== CHORDC1 (Cysteine and histidine-rich domain-containing protein 1) in Bos taurus [Q29RL2] ==

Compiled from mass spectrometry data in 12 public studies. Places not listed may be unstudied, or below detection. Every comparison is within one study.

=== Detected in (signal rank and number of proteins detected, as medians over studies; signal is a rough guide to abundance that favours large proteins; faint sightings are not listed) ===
- endometrial epithelial cells  #400 of 1700 (1 study)
- myoblasts  #690 of 4800 (1 study)
- anterior pituitary  #860 of 3800 (1 study)
- oocytes  #490 of 840 (1 study)
- granulosa cells  #1100 of 4100 (1 study)
- rumen epithelium  #1100 of 3000 (1 study)
- vitreous humor  #700 of 1200 (1 study)
- arcuate nucleus  #1400 of 4300 (1 study)
- testis  #1500 of 4400 (1 study)
- MDBK cells (Bos taurus with Caprine alphaherpesvirus 1)  #1800 of 3100 (1 study)
- MDBK cells  #1800 of 3100 (1 study)
- submandibular gland  #1900 of 3100 (1 study)
- kidney  #2800 of 5200 (1 study)

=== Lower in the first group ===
- conventional differentiation medium vs undifferentiated myoblasts in myoblast medium, in primary bovine myoblast lines derived from skeletal muscle and expanded in culture: 2.3× (n=2)